## Protein abundance in human LPS141 liposarcoma cells carrying a control guide RNA (1 to 221 of 6636)

LPS141 is a human dedifferentiated liposarcoma cell line, a mesenchymal tumour type that expresses little CDS1. These cells carried a non-targeting control guide RNA and were the reference for CRISPR knockout of CDS2, the enzyme that makes CDP-diacylglycerol for phosphatidylinositol synthesis.

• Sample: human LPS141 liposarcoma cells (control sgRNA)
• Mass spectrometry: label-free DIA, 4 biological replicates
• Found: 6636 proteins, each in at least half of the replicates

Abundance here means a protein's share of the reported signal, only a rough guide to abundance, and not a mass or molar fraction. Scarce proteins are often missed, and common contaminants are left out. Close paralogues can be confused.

{"rank": 1, "gene": "ACTB", "protein name": "Actin, cytoplasmic 1", "share (%)": 3.7}
{"rank": 2, "gene": "H4C1", "protein name": "Histone H4", "share (%)": 2.9}
{"rank": 3, "gene": "GAPDH", "protein name": "Glyceraldehyde-3-phosphate dehydrogenase", "share (%)": 2.2}
{"rank": 4, "gene": "VIM", "protein name": "Vimentin", "share (%)": 1.6}
{"rank": 5, "gene": "H3-3A", "protein name": "Histone H3.3", "share (%)": 1.3}
{"rank": 6, "gene": "H2AX", "protein name": "Histone H2AX", "share (%)": 1.3}
{"rank": 7, "gene": "HSP90AA1/HSP90AB1", "protein name": "Heat shock protein HSP 90-alpha", "share (%)": 0.99}
{"rank": 8, "gene": "ENO1", "protein name": "Alpha-enolase", "share (%)": 0.87}
{"rank": 9, "gene": "TUBA4A/TUBA1C/TUBA8", "protein name": "Tubulin alpha-4A chain", "share (%)": 0.82}
{"rank": 10, "gene": "PPIA", "protein name": "Peptidyl-prolyl cis-trans isomerase A", "share (%)": 0.82}
{"rank": 11, "gene": "YWHAZ", "protein name": "14-3-3 protein zeta/delta", "share (%)": 0.74}
{"rank": 12, "gene": "ANXA2", "protein name": "Annexin A2", "share (%)": 0.72}
{"rank": 13, "gene": "RPS27A/UBA52", "protein name": "Ubiquitin-ribosomal protein eS31 fusion protein", "share (%)": 0.67}
{"rank": 14, "gene": "PKM", "protein name": "Pyruvate kinase PKM", "share (%)": 0.66}
{"rank": 15, "gene": "PRDX1", "protein name": "Peroxiredoxin-1", "share (%)": 0.64}
{"rank": 16, "gene": "TUBA3E/TUBA1C", "protein name": "Tubulin alpha-3E chain", "share (%)": 0.59}
{"rank": 17, "gene": "LGALS1", "protein name": "Galectin-1", "share (%)": 0.56}
{"rank": 18, "gene": "LDHA", "protein name": "L-lactate dehydrogenase A chain", "share (%)": 0.54}
{"rank": 19, "gene": "LDHB", "protein name": "L-lactate dehydrogenase B chain", "share (%)": 0.51}
{"rank": 20, "gene": "HNRNPA2B1", "protein name": "Heterogeneous nuclear ribonucleoproteins A2/B1", "share (%)": 0.5}
{"rank": 21, "gene": "TPI1", "protein name": "Triosephosphate isomerase", "share (%)": 0.49}
{"rank": 22, "gene": "H1-5", "protein name": "Histone H1.5", "share (%)": 0.48}
{"rank": 23, "gene": "HSP90AB1", "protein name": "Heat shock protein HSP 90-beta", "share (%)": 0.44}
{"rank": 24, "gene": "NPM1", "protein name": "Nucleophosmin", "share (%)": 0.44}
{"rank": 25, "gene": "PFN1", "protein name": "Profilin-1", "share (%)": 0.43}
{"rank": 26, "gene": "EEF2", "protein name": "Elongation factor 2", "share (%)": 0.43}
{"rank": 27, "gene": "CFL1", "protein name": "Cofilin-1", "share (%)": 0.41}
{"rank": 28, "gene": "EEF1A1/EEF1A1P5", "protein name": "Elongation factor 1-alpha 1", "share (%)": 0.41}
{"rank": 29, "gene": "NME1/NME2", "protein name": "Nucleoside diphosphate kinase A", "share (%)": 0.39}
{"rank": 30, "gene": "PDIA3", "protein name": "Protein disulfide-isomerase A3", "share (%)": 0.39}
{"rank": 31, "gene": "ANXA5", "protein name": "Annexin A5", "share (%)": 0.38}
{"rank": 32, "gene": "TUBB", "protein name": "Tubulin beta chain", "share (%)": 0.3}
{"rank": 33, "gene": "LTA4H", "protein name": "Leukotriene A-4 hydrolase", "share (%)": 0.3}
{"rank": 34, "gene": "HSPA8", "protein name": "Heat shock cognate 71 kDa protein", "share (%)": 0.3}
{"rank": 35, "gene": "HSPA5", "protein name": "Endoplasmic reticulum chaperone BiP", "share (%)": 0.29}
{"rank": 36, "gene": "NCL", "protein name": "Nucleolin", "share (%)": 0.28}
{"rank": 37, "gene": "AHNAK", "protein name": "Neuroblast differentiation-associated protein AHNAK", "share (%)": 0.27}
{"rank": 38, "gene": "RPL6", "protein name": "Large ribosomal subunit protein eL6", "share (%)": 0.26}
{"rank": 39, "gene": "RPL27A", "protein name": "Large ribosomal subunit protein uL15", "share (%)": 0.26}
{"rank": 40, "gene": "EIF5A", "protein name": "Eukaryotic translation initiation factor 5A-1", "share (%)": 0.25}
{"rank": 41, "gene": "CLIC1", "protein name": "Chloride intracellular channel protein 1", "share (%)": 0.25}
{"rank": 42, "gene": "ALDOA", "protein name": "Fructose-bisphosphate aldolase A", "share (%)": 0.25}
{"rank": 43, "gene": "HNRNPU", "protein name": "Heterogeneous nuclear ribonucleoprotein U", "share (%)": 0.25}
{"rank": 44, "gene": "RPS14", "protein name": "Small ribosomal subunit protein uS11", "share (%)": 0.25}
{"rank": 45, "gene": "ANXA1", "protein name": "Annexin A1", "share (%)": 0.24}
{"rank": 46, "gene": "HSP90B1", "protein name": "Endoplasmin", "share (%)": 0.23}
{"rank": 47, "gene": "FLNA", "protein name": "Filamin-A", "share (%)": 0.22}
{"rank": 48, "gene": "ARHGDIA", "protein name": "Rho GDP-dissociation inhibitor 1", "share (%)": 0.22}
{"rank": 49, "gene": "YWHAE", "protein name": "14-3-3 protein epsilon", "share (%)": 0.22}
{"rank": 50, "gene": "RPS6", "protein name": "Small ribosomal subunit protein eS6", "share (%)": 0.21}
{"rank": 51, "gene": "HSPE1", "protein name": "10 kDa heat shock protein, mitochondrial", "share (%)": 0.21}
{"rank": 52, "gene": "RPS8", "protein name": "Small ribosomal subunit protein eS8", "share (%)": 0.21}
{"rank": 53, "gene": "HNRNPA1", "protein name": "Heterogeneous nuclear ribonucleoprotein A1", "share (%)": 0.21}
{"rank": 54, "gene": "RPL23A", "protein name": "Large ribosomal subunit protein uL23", "share (%)": 0.2}
{"rank": 55, "gene": "PPIB", "protein name": "Peptidyl-prolyl cis-trans isomerase B", "share (%)": 0.2}
{"rank": 56, "gene": "PCBP1", "protein name": "Poly(rC)-binding protein 1", "share (%)": 0.2}
{"rank": 57, "gene": "RPL18", "protein name": "Large ribosomal subunit protein eL18", "share (%)": 0.2}
{"rank": 58, "gene": "HSPD1", "protein name": "60 kDa heat shock protein, mitochondrial", "share (%)": 0.19}
{"rank": 59, "gene": "LMNA/LMNB1/LMNB2", "protein name": "Prelamin-A/C", "share (%)": 0.19}
{"rank": 60, "gene": "CALM1/CALM2/CALM3", "protein name": "Calmodulin-1", "share (%)": 0.19}
{"rank": 61, "gene": "RACK1", "protein name": "Small ribosomal subunit protein RACK1", "share (%)": 0.19}
{"rank": 62, "gene": "RPS3", "protein name": "Small ribosomal subunit protein uS3", "share (%)": 0.18}
{"rank": 63, "gene": "TPM4", "protein name": "Tropomyosin alpha-4 chain", "share (%)": 0.18}
{"rank": 64, "gene": "RPL14", "protein name": "Large ribosomal subunit protein eL14", "share (%)": 0.18}
{"rank": 65, "gene": "RPSA", "protein name": "Small ribosomal subunit protein uS2", "share (%)": 0.18}
{"rank": 66, "gene": "HNRNPC", "protein name": "Heterogeneous nuclear ribonucleoproteins C1/C2", "share (%)": 0.18}
{"rank": 67, "gene": "CCT8", "protein name": "T-complex protein 1 subunit theta", "share (%)": 0.18}
{"rank": 68, "gene": "RPL19", "protein name": "Large ribosomal subunit protein eL19", "share (%)": 0.18}
{"rank": 69, "gene": "CALR", "protein name": "Calreticulin", "share (%)": 0.17}
{"rank": 70, "gene": "TUBA1C", "protein name": "Tubulin alpha-1C chain", "share (%)": 0.17}
{"rank": 71, "gene": "YWHAQ", "protein name": "14-3-3 protein theta", "share (%)": 0.17}
{"rank": 72, "gene": "BASP1", "protein name": "Brain acid soluble protein 1", "share (%)": 0.17}
{"rank": 73, "gene": "STIP1", "protein name": "Stress-induced-phosphoprotein 1", "share (%)": 0.16}
{"rank": 74, "gene": "RPL22", "protein name": "Large ribosomal subunit protein eL22", "share (%)": 0.16}
{"rank": 75, "gene": "PHB1", "protein name": "Prohibitin 1", "share (%)": 0.16}
{"rank": 76, "gene": "MDH1", "protein name": "Malate dehydrogenase, cytoplasmic", "share (%)": 0.16}
{"rank": 77, "gene": "RPS26/RPS26P11", "protein name": "Small ribosomal subunit protein eS26", "share (%)": 0.16}
{"rank": 78, "gene": "SLC25A3", "protein name": "Solute carrier family 25 member 3", "share (%)": 0.16}
{"rank": 79, "gene": "RPS9", "protein name": "Small ribosomal subunit protein uS4", "share (%)": 0.16}
{"rank": 80, "gene": "LCP1", "protein name": "Plastin-2", "share (%)": 0.15}
{"rank": 81, "gene": "FAU", "protein name": "Ubiquitin-like FUBI-ribosomal protein eS30 fusion protein", "share (%)": 0.15}
{"rank": 82, "gene": "PFKM/PFKL/PFKP", "protein name": "ATP-dependent 6-phosphofructokinase, muscle type", "share (%)": 0.15}
{"rank": 83, "gene": "ATP5F1B", "protein name": "ATP synthase F(1) complex subunit beta, mitochondrial", "share (%)": 0.15}
{"rank": 84, "gene": "PLEC", "protein name": "Plectin", "share (%)": 0.15}
{"rank": 85, "gene": "S100A6", "protein name": "Protein S100-A6", "share (%)": 0.15}
{"rank": 86, "gene": "TXN", "protein name": "Thioredoxin", "share (%)": 0.15}
{"rank": 87, "gene": "CIP2A", "protein name": "Protein CIP2A", "share (%)": 0.15}
{"rank": 88, "gene": "RPS18", "protein name": "Small ribosomal subunit protein uS13", "share (%)": 0.15}
{"rank": 89, "gene": "RPL30", "protein name": "Large ribosomal subunit protein eL30", "share (%)": 0.15}
{"rank": 90, "gene": "H2AZ1/H2AZ2", "protein name": "Histone H2A.Z", "share (%)": 0.15}
{"rank": 91, "gene": "NME2P1", "protein name": "Putative nucleoside diphosphate kinase", "share (%)": 0.14}
{"rank": 92, "gene": "PGK1", "protein name": "Phosphoglycerate kinase 1", "share (%)": 0.14}
{"rank": 93, "gene": "GATAD1", "protein name": "GATA zinc finger domain-containing protein 1", "share (%)": 0.14}
{"rank": 94, "gene": "RPL13", "protein name": "Large ribosomal subunit protein eL13", "share (%)": 0.14}
{"rank": 95, "gene": "P4HB", "protein name": "Protein disulfide-isomerase", "share (%)": 0.14}
{"rank": 96, "gene": "RPL35", "protein name": "Large ribosomal subunit protein uL29", "share (%)": 0.14}
{"rank": 97, "gene": "TUBB6", "protein name": "Tubulin beta-6 chain", "share (%)": 0.14}
{"rank": 98, "gene": "ARF3/ARF1", "protein name": "ADP-ribosylation factor 3", "share (%)": 0.14}
{"rank": 99, "gene": "RPS13", "protein name": "Small ribosomal subunit protein uS15", "share (%)": 0.14}
{"rank": 100, "gene": "RPS2", "protein name": "Small ribosomal subunit protein uS5", "share (%)": 0.14}
{"rank": 101, "gene": "RPL7A", "protein name": "Large ribosomal subunit protein eL8", "share (%)": 0.14}
{"rank": 102, "gene": "RPL29", "protein name": "Large ribosomal subunit protein eL29", "share (%)": 0.14}
{"rank": 103, "gene": "MIF", "protein name": "Macrophage migration inhibitory factor", "share (%)": 0.14}
{"rank": 104, "gene": "MSN", "protein name": "Moesin", "share (%)": 0.14}
{"rank": 105, "gene": "MYH9", "protein name": "Myosin-9", "share (%)": 0.14}
{"rank": 106, "gene": "H1-2", "protein name": "Histone H1.2", "share (%)": 0.13}
{"rank": 107, "gene": "HSPA9", "protein name": "Stress-70 protein, mitochondrial", "share (%)": 0.13}
{"rank": 108, "gene": "RPS25", "protein name": "Small ribosomal subunit protein eS25", "share (%)": 0.13}
{"rank": 109, "gene": "RAN", "protein name": "GTP-binding nuclear protein Ran", "share (%)": 0.13}
{"rank": 110, "gene": "RPS19", "protein name": "Small ribosomal subunit protein eS19", "share (%)": 0.13}
{"rank": 111, "gene": "RPS16", "protein name": "Small ribosomal subunit protein uS9", "share (%)": 0.13}
{"rank": 112, "gene": "MYL6", "protein name": "Myosin light polypeptide 6", "share (%)": 0.13}
{"rank": 113, "gene": "HNRNPD", "protein name": "Heterogeneous nuclear ribonucleoprotein D0", "share (%)": 0.13}
{"rank": 114, "gene": "RPS27/RPS27L", "protein name": "Small ribosomal subunit protein eS27", "share (%)": 0.13}
{"rank": 115, "gene": "RPL12", "protein name": "Large ribosomal subunit protein uL11", "share (%)": 0.13}
{"rank": 116, "gene": "RPL26/RPL26L1", "protein name": "Large ribosomal subunit protein uL24", "share (%)": 0.13}
{"rank": 117, "gene": "RPS4X", "protein name": "Small ribosomal subunit protein eS4, X isoform", "share (%)": 0.13}
{"rank": 118, "gene": "STMN1", "protein name": "Stathmin", "share (%)": 0.12}
{"rank": 119, "gene": "PTPN11", "protein name": "Tyrosine-protein phosphatase non-receptor type 11", "share (%)": 0.12}
{"rank": 120, "gene": "PDIA6", "protein name": "Protein disulfide-isomerase A6", "share (%)": 0.12}
{"rank": 121, "gene": "SLC25A5", "protein name": "ADP/ATP translocase 2", "share (%)": 0.12}
{"rank": 122, "gene": "RPL15", "protein name": "Large ribosomal subunit protein eL15", "share (%)": 0.12}
{"rank": 123, "gene": "RPL10", "protein name": "Large ribosomal subunit protein uL16", "share (%)": 0.12}
{"rank": 124, "gene": "HNRNPM", "protein name": "Heterogeneous nuclear ribonucleoprotein M", "share (%)": 0.12}
{"rank": 125, "gene": "RPS15A", "protein name": "Small ribosomal subunit protein uS8", "share (%)": 0.12}
{"rank": 126, "gene": "H3-7", "protein name": "Histone H3-7", "share (%)": 0.11}
{"rank": 127, "gene": "RPL24", "protein name": "Large ribosomal subunit protein eL24", "share (%)": 0.11}
{"rank": 128, "gene": "VAT1", "protein name": "Synaptic vesicle membrane protein VAT-1 homolog", "share (%)": 0.11}
{"rank": 129, "gene": "RPL36A", "protein name": "Large ribosomal subunit protein eL42", "share (%)": 0.11}
{"rank": 130, "gene": "RPL7", "protein name": "Large ribosomal subunit protein uL30", "share (%)": 0.11}
{"rank": 131, "gene": "SOD1", "protein name": "Superoxide dismutase [Cu-Zn]", "share (%)": 0.11}
{"rank": 132, "gene": "MAN2C1", "protein name": "Alpha-mannosidase 2C1", "share (%)": 0.11}
{"rank": 133, "gene": "ATP5F1A", "protein name": "ATP synthase F(1) complex subunit alpha, mitochondrial", "share (%)": 0.11}
{"rank": 134, "gene": "RPL13A", "protein name": "Large ribosomal subunit protein uL13", "share (%)": 0.11}
{"rank": 135, "gene": "RPS3A", "protein name": "Small ribosomal subunit protein eS1", "share (%)": 0.11}
{"rank": 136, "gene": "CNN3/CNN2", "protein name": "Calponin-3", "share (%)": 0.11}
{"rank": 137, "gene": "RPL8", "protein name": "Large ribosomal subunit protein uL2", "share (%)": 0.11}
{"rank": 138, "gene": "RPS28", "protein name": "Small ribosomal subunit protein eS28", "share (%)": 0.11}
{"rank": 139, "gene": "MACROH2A1/MACROH2A2", "protein name": "Core histone macro-H2A.1", "share (%)": 0.1}
{"rank": 140, "gene": "RPL4", "protein name": "Large ribosomal subunit protein uL4", "share (%)": 0.1}
{"rank": 141, "gene": "LMNB1", "protein name": "Lamin-B1", "share (%)": 0.1}
{"rank": 142, "gene": "CTSB", "protein name": "Cathepsin B", "share (%)": 0.1}
{"rank": 143, "gene": "CTTN", "protein name": "Src substrate cortactin", "share (%)": 0.1}
{"rank": 144, "gene": "RPL23", "protein name": "Large ribosomal subunit protein uL14", "share (%)": 0.1}
{"rank": 145, "gene": "KPNB1", "protein name": "Importin subunit beta-1", "share (%)": 0.1}
{"rank": 146, "gene": "EEF1D", "protein name": "Elongation factor 1-delta", "share (%)": 0.1}
{"rank": 147, "gene": "PCBP3/PCBP1/PCBP2", "protein name": "Poly(rC)-binding protein 3", "share (%)": 0.1}
{"rank": 148, "gene": "GPI", "protein name": "Glucose-6-phosphate isomerase", "share (%)": 0.1}
{"rank": 149, "gene": "CCT4", "protein name": "T-complex protein 1 subunit delta", "share (%)": 0.1}
{"rank": 150, "gene": "ACTN4", "protein name": "Alpha-actinin-4", "share (%)": 0.099}
{"rank": 151, "gene": "NONO", "protein name": "Non-POU domain-containing octamer-binding protein", "share (%)": 0.099}
{"rank": 152, "gene": "RPL5", "protein name": "Large ribosomal subunit protein uL18", "share (%)": 0.098}
{"rank": 153, "gene": "VCL", "protein name": "Vinculin", "share (%)": 0.097}
{"rank": 154, "gene": "RPL10A", "protein name": "Large ribosomal subunit protein uL1", "share (%)": 0.097}
{"rank": 155, "gene": "RPS23", "protein name": "Small ribosomal subunit protein uS12", "share (%)": 0.097}
{"rank": 156, "gene": "ATP1A1", "protein name": "Sodium/potassium-transporting ATPase subunit alpha-1", "share (%)": 0.097}
{"rank": 157, "gene": "RPL27", "protein name": "Large ribosomal subunit protein eL27", "share (%)": 0.097}
{"rank": 158, "gene": "PRDX6", "protein name": "Peroxiredoxin-6", "share (%)": 0.097}
{"rank": 159, "gene": "PARK7", "protein name": "Parkinson disease protein 7", "share (%)": 0.097}
{"rank": 160, "gene": "RPL3", "protein name": "Large ribosomal subunit protein uL3", "share (%)": 0.096}
{"rank": 161, "gene": "MDH2", "protein name": "Malate dehydrogenase, mitochondrial", "share (%)": 0.095}
{"rank": 162, "gene": "RPS5", "protein name": "Small ribosomal subunit protein uS7", "share (%)": 0.094}
{"rank": 163, "gene": "HLA-A", "protein name": "HLA class I histocompatibility antigen, A alpha chain", "share (%)": 0.093}
{"rank": 164, "gene": "MYL9", "protein name": "Myosin regulatory light polypeptide 9", "share (%)": 0.092}
{"rank": 165, "gene": "ACTN1", "protein name": "Alpha-actinin-1", "share (%)": 0.092}
{"rank": 166, "gene": "VDAC2", "protein name": "Non-selective voltage-gated ion channel VDAC2", "share (%)": 0.092}
{"rank": 167, "gene": "EEA1", "protein name": "Early endosome antigen 1", "share (%)": 0.092}
{"rank": 168, "gene": "FLNB/FLNA/FLNC", "protein name": "Filamin-B", "share (%)": 0.092}
{"rank": 169, "gene": "PTMS", "protein name": "Parathymosin", "share (%)": 0.092}
{"rank": 170, "gene": "RPL17", "protein name": "Large ribosomal subunit protein uL22", "share (%)": 0.091}
{"rank": 171, "gene": "GSTO1", "protein name": "Glutathione S-transferase omega-1", "share (%)": 0.091}
{"rank": 172, "gene": "ARF4", "protein name": "ADP-ribosylation factor 4", "share (%)": 0.09}
{"rank": 173, "gene": "YWHAB", "protein name": "14-3-3 protein beta/alpha", "share (%)": 0.089}
{"rank": 174, "gene": "ABCB6", "protein name": "ATP-binding cassette sub-family B member 6", "share (%)": 0.089}
{"rank": 175, "gene": "FBL", "protein name": "rRNA 2'-O-methyltransferase fibrillarin", "share (%)": 0.088}
{"rank": 176, "gene": "FASN", "protein name": "Fatty acid synthase", "share (%)": 0.088}
{"rank": 177, "gene": "RPLP0", "protein name": "Large ribosomal subunit protein uL10", "share (%)": 0.087}
{"rank": 178, "gene": "RPS11", "protein name": "Small ribosomal subunit protein uS17", "share (%)": 0.087}
{"rank": 179, "gene": "RPS20", "protein name": "Small ribosomal subunit protein uS10", "share (%)": 0.087}
{"rank": 180, "gene": "CLTC", "protein name": "Clathrin heavy chain 1", "share (%)": 0.087}
{"rank": 181, "gene": "CAPZA1", "protein name": "F-actin-capping protein subunit alpha-1", "share (%)": 0.087}
{"rank": 182, "gene": "RPS7", "protein name": "Small ribosomal subunit protein eS7", "share (%)": 0.087}
{"rank": 183, "gene": "SUMO3/SUMO2", "protein name": "Small ubiquitin-related modifier 3", "share (%)": 0.086}
{"rank": 184, "gene": "RPL34", "protein name": "Large ribosomal subunit protein eL34", "share (%)": 0.086}
{"rank": 185, "gene": "RPS12", "protein name": "Small ribosomal subunit protein eS12", "share (%)": 0.086}
{"rank": 186, "gene": "PGAM1", "protein name": "Phosphoglycerate mutase 1", "share (%)": 0.085}
{"rank": 187, "gene": "RPL31", "protein name": "Large ribosomal subunit protein eL31", "share (%)": 0.085}
{"rank": 188, "gene": "HMGB2", "protein name": "High mobility group protein B2", "share (%)": 0.085}
{"rank": 189, "gene": "GSTP1", "protein name": "Glutathione S-transferase P", "share (%)": 0.085}
{"rank": 190, "gene": "CCT2", "protein name": "T-complex protein 1 subunit beta", "share (%)": 0.085}
{"rank": 191, "gene": "RPL32", "protein name": "Large ribosomal subunit protein eL32", "share (%)": 0.084}
{"rank": 192, "gene": "UBE2V1/UBE2V2", "protein name": "Ubiquitin-conjugating enzyme E2 variant 1", "share (%)": 0.084}
{"rank": 193, "gene": "HINT1", "protein name": "Adenosine 5'-monophosphoramidase HINT1", "share (%)": 0.083}
{"rank": 194, "gene": "NASP", "protein name": "Nuclear autoantigenic sperm protein", "share (%)": 0.082}
{"rank": 195, "gene": "PHB2", "protein name": "Prohibitin-2", "share (%)": 0.082}
{"rank": 196, "gene": "HMGB1", "protein name": "High mobility group protein B1", "share (%)": 0.081}
{"rank": 197, "gene": "ATG13", "protein name": "Autophagy-related protein 13", "share (%)": 0.081}
{"rank": 198, "gene": "ILF3", "protein name": "Interleukin enhancer-binding factor 3", "share (%)": 0.081}
{"rank": 199, "gene": "PABPC1", "protein name": "Polyadenylate-binding protein 1", "share (%)": 0.08}
{"rank": 200, "gene": "FKBP4", "protein name": "Peptidyl-prolyl cis-trans isomerase FKBP4", "share (%)": 0.079}
{"rank": 201, "gene": "TIMM50", "protein name": "Mitochondrial import inner membrane translocase subunit TIM50", "share (%)": 0.079}
{"rank": 202, "gene": "HDAC7", "protein name": "Histone deacetylase 7", "share (%)": 0.079}
{"rank": 203, "gene": "SH3BGRL3", "protein name": "SH3 domain-binding glutamic acid-rich-like protein 3", "share (%)": 0.079}
{"rank": 204, "gene": "PSMD9", "protein name": "26S proteasome non-ATPase regulatory subunit 9", "share (%)": 0.078}
{"rank": 205, "gene": "PIP4K2C", "protein name": "Phosphatidylinositol 5-phosphate 4-kinase type-2 gamma", "share (%)": 0.078}
{"rank": 206, "gene": "PRKCSH", "protein name": "Glucosidase 2 subunit beta", "share (%)": 0.078}
{"rank": 207, "gene": "HMGA2", "protein name": "High mobility group protein HMGI-C", "share (%)": 0.078}
{"rank": 208, "gene": "CCT3", "protein name": "T-complex protein 1 subunit gamma", "share (%)": 0.077}
{"rank": 209, "gene": "CANX", "protein name": "Calnexin", "share (%)": 0.077}
{"rank": 210, "gene": "NACA", "protein name": "Nascent polypeptide-associated complex subunit alpha, muscle-specific form", "share (%)": 0.076}
{"rank": 211, "gene": "RPL18A", "protein name": "Large ribosomal subunit protein eL20", "share (%)": 0.076}
{"rank": 212, "gene": "VCP", "protein name": "Transitional endoplasmic reticulum ATPase", "share (%)": 0.076}
{"rank": 213, "gene": "CCT7", "protein name": "T-complex protein 1 subunit eta", "share (%)": 0.076}
{"rank": 214, "gene": "XRCC5", "protein name": "X-ray repair cross-complementing protein 5", "share (%)": 0.076}
{"rank": 215, "gene": "ANP32A", "protein name": "Acidic leucine-rich nuclear phosphoprotein 32 family member A", "share (%)": 0.076}
{"rank": 216, "gene": "ITGB6", "protein name": "Integrin beta-6", "share (%)": 0.076}
{"rank": 217, "gene": "FKBP1A", "protein name": "Peptidyl-prolyl cis-trans isomerase FKBP1A", "share (%)": 0.075}
{"rank": 218, "gene": "PA2G4", "protein name": "Proliferation-associated protein 2G4", "share (%)": 0.075}
{"rank": 219, "gene": "XRCC6", "protein name": "X-ray repair cross-complementing protein 6", "share (%)": 0.074}
{"rank": 220, "gene": "PEPD", "protein name": "Xaa-Pro dipeptidase", "share (%)": 0.074}
{"rank": 221, "gene": "TUBB4A", "protein name": "Tubulin beta-4A chain", "share (%)": 0.074}

Vimentin, galectin-1 and annexins rank near the top, consistent with a mesenchymal cell. Histones, glycolytic enzymes and translation factors make up much of the rest.